**Macaca fascicularis PABPC4 Polyadenylate-binding protein**

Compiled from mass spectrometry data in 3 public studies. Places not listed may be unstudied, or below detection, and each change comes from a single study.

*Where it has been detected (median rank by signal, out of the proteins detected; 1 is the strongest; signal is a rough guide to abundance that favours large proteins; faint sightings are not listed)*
- liver — no. 1700 of 4300 (1 study)
- cerebral cortex — no. 3700 of 5300 (1 study)

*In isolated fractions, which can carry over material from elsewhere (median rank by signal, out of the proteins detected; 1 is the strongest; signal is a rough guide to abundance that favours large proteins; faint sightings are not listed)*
- cerebral cortex, synaptosomes — no. 840 of 7900 (1 study)